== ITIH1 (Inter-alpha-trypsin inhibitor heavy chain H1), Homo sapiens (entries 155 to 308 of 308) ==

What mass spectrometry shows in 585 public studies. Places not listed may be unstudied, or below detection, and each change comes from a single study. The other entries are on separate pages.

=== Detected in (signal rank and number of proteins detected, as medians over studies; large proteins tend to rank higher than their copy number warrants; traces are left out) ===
* gastric tumor stroma; rank 800 of 1500 (1 study)
* red blood cells; rank 620 of 930 (1 study)
* decidua; rank 880 of 1900 (1 study)
* feces (microbial community with Homo sapiens); rank 810 of 1600 (1 study)
* craniopharyngioma; rank 1200 of 3600 (1 study)
* ileum; rank 1200 of 3500 (1 study)
* glomerulus; rank 890 of 1800 (5 studies, 380 to 2000)
* high-grade glioma; rank 1200 of 3500 (2 studies, 900 to 1600)
* tumor; rank 1700 of 6200 (1 study)
* epiretinal membrane; rank 730 of 1200 (1 study)
* myocardium; rank 1100 of 2800 (1 study)
* type 1 skeletal muscle fibers; rank 940 of 1900 (1 study)
* skeletal muscle; rank 1100 of 2300 (12 studies, middle half 920 to 1600)
* platelets; rank 1100 of 2500 (2 studies, 800 to 1500)
* kidney; rank 1200 of 3100 (8 studies, middle half 710 to 1500)
* upper respiratory tract swabs (Homo sapiens with Severe acute respiratory syndrome coronavirus 2); rank 780 of 1200 (1 study)
* dermal interstitial fluid; rank 820 of 1300 (1 study)
* intestine; rank 1200 of 2400 (2 studies, 690 to 1700)
* oral squamous cell carcinoma tissue; rank 1000 of 1700 (1 study)
* blood platelets; rank 1500 of 3700 (2 studies, 1000 to 2000)
* skeletal muscle fibers; rank 1300 of 2400 (3 studies, 1200 to 1400)
* temporal artery; rank 1700 of 4200 (1 study)
* liver spheroids; rank 2000 of 5900 (1 study)
* occipital artery; rank 1700 of 4200 (1 study)
* pancreas; rank 2000 of 5500 (4 studies, 880 to 3100)
* peripheral blood mononuclear cells; rank 2300 of 6500 (2 studies, 2300 to 2400)
* brain; rank 2200 of 5700 (2 studies, 1300 to 3000)
* kidney cortex; rank 2000 of 4600 (2 studies, 1900 to 2100)
* esophageal epithelium; rank 1500 of 2500 (1 study)
* primary hepatocytes; rank 2200 of 5400 (2 studies, 2100 to 2300)
* ascending colon; rank 1600 of 2300 (1 study)
* jejunal mucosa; rank 2600 of 6400 (1 study)
* spleen; rank 1900 of 3200 (1 study)
* blood neutrophils; rank 1800 of 3000 (2 studies)
* perirhinal cortex; rank 2300 of 4900 (1 study)
* soleus muscle; rank 2400 of 4700 (2 studies, 1100 to 3700)
* colorectal adenoma; rank 2600 of 5200 (2 studies, 2500 to 2800)
* honeycomb cyst airway; rank 2200 of 3500 (1 study)
* placental villi; rank 2300 of 3200 (1 study)
* endometrium; rank 2500 of 4000 (1 study)
* Burkitt lymphoma tumor; rank 2800 of 4900 (1 study)
* cerebral cortex; rank 3200 of 6200 (2 studies, 2500 to 4000)
* neutrophils; rank 3000 of 5000 (1 study)
* CA1 region of hippocampus; rank 3500 of 5300 (1 study)
* prefrontal cortex; rank 4500 of 8500 (1 study)
* memory T cells; rank 3800 of 5500 (1 study)
* hepatic stellate cells; rank 4200 of 6400 (1 study)
* exocrine pancreas; rank 4400 of 6700 (1 study)

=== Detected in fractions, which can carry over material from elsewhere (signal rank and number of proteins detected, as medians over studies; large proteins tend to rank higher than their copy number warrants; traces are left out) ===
* ascites, extracellular vesicles; rank 6 of 1600 (2 studies, 2 to 10)
* blood serum, monomeric IgA1 fraction; rank 2 of 33 (1 study)
* blood serum, pH 11 detergent phase fraction; rank 10 of 160 (1 study)
* blood plasma, depleted of abundant proteins (Homo sapiens with Salmonella enterica); rank 17 of 350 (1 study)
* synovial fluid, depleted of abundant proteins; rank 18 of 350 (1 study)
* blood plasma, depleted of abundant proteins; rank 25 of 460 (39 studies, middle half 17 to 31)
* blood, depleted of abundant proteins; rank 32 of 710 (1 study)
* blood serum, pH 7 detergent phase fraction; rank 16 of 170 (1 study)
* blood serum, depleted of abundant proteins; rank 26 of 440 (18 studies, middle half 20 to 32)
* blood serum, pH 11 aqueous phase fraction; rank 17 of 180 (1 study)
* aortic valve, core matrisome extract; rank 43 of 740 (1 study)
* kidney machine perfusate, depleted of abundant proteins; rank 39 of 600 (1 study)
* amniotic fluid, depleted of abundant proteins (Homo sapiens with Human cytomegalovirus); rank 50 of 960 (1 study)
* wound fluid, peptide fraction (<30 kDa filtrate); rank 49 of 840 (1 study)
* blood serum, pH 7 aqueous phase fraction; rank 24 of 170 (1 study)
* blood serum, extracellular vesicles; rank 45 of 580 (2 studies, 41 to 49)
* ascites, depleted of abundant proteins; rank 40 of 420 (1 study)
* leukocyte- and platelet-rich fibrin, culture medium; rank 60 of 900 (1 study)
* blood serum, pH 3 aqueous phase fraction; rank 25 of 130 (1 study)
* blood serum, extracellular vesicles (Homo sapiens with Mycobacterium tuberculosis); rank 47 of 390 (1 study)
* blood plasma, extracellular vesicles (Mus musculus with Homo sapiens with Plasmodium vivax); rank 38 of 250 (1 study)
* cord blood plasma, depleted of abundant proteins; rank 30 of 140 (1 study)
* hemodialysis filter membrane eluate, eluate; rank 89 of 1000 (1 study)
* ascites, soluble fraction; rank 54 of 380 (1 study)
* palmar fascia, culture medium; rank 33 of 140 (1 study)
* cerebrospinal fluid, extracellular vesicles; rank 100 of 1300 (1 study)
* blood plasma, extracellular vesicles; rank 83 of 810 (13 studies, middle half 40 to 150)
* blood serum, pH 3 detergent phase fraction; rank 35 of 140 (1 study)
* platelet-rich fibrin bioink secretome, secretome; rank 36 of 130 (1 study)
* vitreous humor, depleted of abundant proteins; rank 46 of 210 (1 study)
* skin, cellular extract; rank 130 of 1500 (1 study)
* cerebrospinal fluid, bead-enriched fraction; rank 98 of 880 (1 study)
* cerebrospinal fluid, depleted of abundant proteins; rank 97 of 750 (3 studies, 72 to 120)
* palmar fascia, decellularized extracellular matrix; rank 78 of 430 (1 study)
* left ventricle, extracellular matrix; rank 55 of 190 (1 study)
* atherosclerotic plaque, culture medium; rank 89 of 470 (1 study)
* aorta, anion exchange early peak; rank 160 of 1200 (1 study)
* aorta, heparin cation exchange peak; rank 200 of 1900 (1 study)
* blood plasma, bead-enriched proteins; rank 73 of 240 (1 study)
* carotid atherosclerotic plaque, extracellular vesicles; rank 150 of 980 (2 studies, 120 to 180)
* blood plasma, extracellular vesicles (Homo sapiens with Leishmania infantum); rank 83 of 300 (1 study)
* blood plasma, perchloric acid-soluble fraction; rank 120 of 660 (1 study)
* pericardial fluid, depleted of abundant proteins; rank 97 of 380 (1 study)
* aorta, anion exchange late peak; rank 180 of 1200 (1 study)
* bronchoalveolar lavage fluid, depleted of abundant proteins; rank 190 of 1200 (2 studies, 110 to 260)
* aqueous humor, depleted of abundant proteins; rank 130 of 530 (1 study)
* placenta, culture medium; rank 140 of 490 (1 study)
* aortic valve, extracellular vesicles; rank 190 of 900 (1 study)
* aorta, whole extract; rank 250 of 1200 (1 study)
* placenta, extracellular matrix; rank 240 of 1100 (1 study)
* platelets, secretome; rank 320 of 1900 (1 study)
* amniotic fluid, extracellular vesicles; rank 480 of 3400 (2 studies, 89 to 870)
* liver, microsomes; rank 660 of 3800 (1 study)
* angular gyrus, sarkosyl-insoluble fraction; rank 1100 of 4000 (1 study)

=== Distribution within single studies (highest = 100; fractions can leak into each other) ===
* hepatocytes 100, Kupffer cells 14, hepatic stellate cells 2
* fibroblastic foci 100, mature scar 16, lung alveoli 8
* skull 100, pelvis 52, vertebra 48
* stromal vascular fraction 100, white adipose tissue 52
* fractions of blood serum: monomeric IgA1 fraction 100, polymeric IgA1 fraction 6
* fractions of aorta: anion exchange early peak 100, anion exchange late peak 47, whole extract 31
* fractions of aorta: heparin cation exchange peak 100, anion exchange late peak 63, whole extract 45

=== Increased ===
* term vs second trimester gestation [extracellular vesicles isolated from human amniotic fluid]: 7.3x (n=6)
* MIS-C fully recovered vs MIS-C acute stage [blood plasma of children]: 2.8x (n=8)
* 1% blood spike-in vs no blood [cerebrospinal fluid from human donors]: 4.6x (n=4)
* subarachnoid hemorrhage vs control [cerebrospinal fluid from human patients]: 2.9x (n=4)
* colorectal cancer vs adenoma [colorectal carcinoma tissue vs colorectal adenoma tissue]: 2.2x (n=30)
* active eosinophilic esophagitis vs controls without active disease [esophageal biopsies from people]: 3.7x (n=15)
* eosinophilic esophagitis vs healthy control [esophageal epithelial biopsies from adults]: 3.2x (n=10)
* non-peripartum cardiomyopathy vs healthy donors [left ventricular myocardium of adult women]: 1.8x (n=4)
* ulcer edge vs paired non-involved tissue [ileal biopsies from patients with Crohn's disease]: 1.6x (n=8)
* aneurysm tissue without thrombus vs control aorta [infrarenal abdominal aorta tissue from human adults]: 2.8x (n=5)
* acinar cell carcinoma vs normal [formalin-fixed paraffin-embedded pancreas tissue from people]: 4.4x (n=9)
* pancreatoblastoma vs normal [formalin-fixed paraffin-embedded pancreas tissue from people]: 4.9x (n=9)
* pancreatic ductal adenocarcinoma vs normal [formalin-fixed paraffin-embedded pancreas tissue from people]: 16x (n=9)
* CKD stage 5 vs healthy controls [urine of adult people]: 8x (n=6)
* CKD stage 5 vs CKD stage 1 [urine of adult people]: 6.5x (n=9)
* recipients 4 weeks after transplantation vs donors before transplantation [urine of people in living kidney transplantation]: 7.5x (n=23)
* reconditioning with whole blood vs decellularized [tissue-engineered human veins]: 4.2x (n=15)

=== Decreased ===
* adrenocortical tumour vs normal adrenal tissue [adrenal gland tissue from children]: 1.7x (n=32)
* MIS-C acute stage vs febrile viral infection [blood plasma of children]: 2.3x (n=16)
* rare dermatological genetic disease patients vs control patients [blood plasma from adult human patients with a rare dermatological genetic disease vs blood plasma from adult human control patients]: 1.6x (n=5)
* 7 days storage vs immediate processing, citrate tube [large extracellular vesicles isolated from blood plasma of healthy adults]: 5.2x (n=3)
* ARDS vs healthy controls [serum from human adults]: 2.4x (n=5)
* complicated lesion vs atheromatous plaque [human carotid artery tissue]: 7.3x (n=5)
* colorectal cancer tumor vs adjacent normal tissue [colon tissue from colorectal cancer patients]: 1.7x (n=45)
* hepatocellular carcinoma vs intrahepatic cholangiocarcinoma on normal liver [fresh-frozen tumour tissue from patients with liver or bile duct cancers]: 2.7x (n=6)
* severe alcohol-related hepatitis vs healthy liver [RIPA-soluble protein fraction of human liver tissue]: 2.1x (n=11)
* alcohol-related cirrhosis vs healthy liver [RIPA-soluble protein fraction of human liver tissue]: 2.4x (n=11)

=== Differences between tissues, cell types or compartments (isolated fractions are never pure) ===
* anion exchange early peak vs protein extract [guanidine-HCl extracts of thoracic aortic aneurysm tissue from patients]: 3.2x higher (n=3)
* anion exchange late peak vs early peak [guanidine-HCl extracts of thoracic aortic aneurysm tissue from patients]: 2x lower (n=3)
* heparin cation exchange peak vs protein extract [guanidine-HCl extracts of thoracic aortic aneurysm tissue from patients]: 2.1x higher (n=4)
* EV-rich SEC fraction vs bulk protein SEC fraction [Homo sapiens ascites]: 4.9x higher (n=12)
* IgA1 immune complex fraction vs monomeric IgA1 fraction [Homo sapiens blood serum]: 420x lower (n=11)
* polymeric IgA1 fraction vs monomeric IgA1 fraction [Homo sapiens blood serum]: 17x lower (n=9)
* fibroblastic focus vs adjacent alveoli [Homo sapiens]: 9.3x higher (n=6)
* fibroblastic foci vs IPF alveoli [laser-capture microdissected formalin-fixed lung tissue from humans]: 3.1x higher (n=12)
* red HAVOC partition vs bulk section [FFPE IDH-wild-type glioblastoma tissue sections]: 1.7x lower (n=3)
* yellow vs red HAVOC partition [FFPE IDH-wild-type glioblastoma tissue sections]: 2.1x higher (n=3)
* hepatic stellate cells vs hepatocytes [Homo sapiens]: 38x lower (n=3)
* liver sinusoidal endothelial cells vs hepatocytes [Homo sapiens]: quantified only in Hepatocytes (n=3)
* stroma vs tumor epithelium [Homo sapiens]: 18x higher (n=15)
* red blood cells vs dermal interstitial fluid [Homo sapiens]: 230x lower (n=5)
* skull vs pelvis [Homo sapiens]: 1.7x higher (n=15)
* skull vs vertebra [Homo sapiens]: 1.9x higher (n=15)
* subacromial bursa vs supraspinatus tendon [Homo sapiens]: 2.2x lower (n=7)
* whole adipose tissue vs stromal vascular fraction [Homo sapiens]: 1.8x lower (n=7)